# SNTB2, Syntrophin beta 2, Sus scrofa

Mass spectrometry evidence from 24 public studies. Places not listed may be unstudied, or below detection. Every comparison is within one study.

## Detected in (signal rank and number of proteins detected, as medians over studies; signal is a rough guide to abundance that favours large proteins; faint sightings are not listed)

* artery — #420 of 2100 (1 study)
* breast — #520 of 2200 (1 study)
* lung — #790 of 2800 (2 studies, 320 to 1300)
* heart — #770 of 2400 (1 study)
* glomerulus — #600 of 1400 (1 study)
* left atrium — #1200 of 5200 (1 study)
* small intestine submucosa — #640 of 1300 (1 study)
* lung — #1200 of 4200 (2 studies, 890 to 1400)
* right atrium — #1400 of 5200 (1 study)
* right ventricle — #1400 of 5000 (1 study)
* left ventricle — #1500 of 5000 (1 study)
* kidney — #1400 of 3300 (1 study)
* airway leukocytes — #1200 of 2400 (1 study)
* pancreatic ductal organoids — #2300 of 8300 (1 study)
* granulosa cells — #1600 of 3700 (2 studies, 1200 to 1900)
* heart left ventricle — #1700 of 3500 (1 study)
* anterior pituitary cells — #2500 of 6400 (1 study)
* pancreas — #2500 of 6500 (2 studies, 2200 to 2800)
* lung lower lobe — #1800 of 3200 (1 study)
* lung upper lobe — #1700 of 2900 (1 study)
* cerebral cortex — #2300 of 4600 (1 study)
* longissimus dorsi muscle — #2500 of 5100 (1 study)
* skeletal muscle — #2100 of 3000 (1 study)
* liver — #3300 of 5600 (1 study)
* caudate nucleus — #3200 of 5100 (1 study)
* endometrium — #3200 of 5100 (1 study)

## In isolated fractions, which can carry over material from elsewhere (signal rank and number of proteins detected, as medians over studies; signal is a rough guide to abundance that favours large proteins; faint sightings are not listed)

* breast, decellularized extracellular matrix — #270 of 1300 (1 study)
* artery, decellularized extracellular matrix — #620 of 2400 (1 study)
* gastric parietal cells, stimulation-associated vesicles — #680 of 2400 (1 study)